**SPAC3H8.02 – CRAL-TRIO domain-containing protein C3H8.02 in Schizosaccharomyces pombe**

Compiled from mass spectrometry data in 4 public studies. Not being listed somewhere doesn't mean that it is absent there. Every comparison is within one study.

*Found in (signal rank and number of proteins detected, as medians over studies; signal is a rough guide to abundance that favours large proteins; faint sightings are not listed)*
cultured cells; no. 950 of 2400 (3 studies, 900 to 1300)

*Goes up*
thiamine (6 h, slp1 repression) vs 0 h [fission yeast p41-nmt1:slp1 cells grown in EMM]: 1.6× (n=4)

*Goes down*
phosphate-free medium for 24 h vs before starvation [Schizosaccharomyces pombe whole-cell lysates]: 1.3×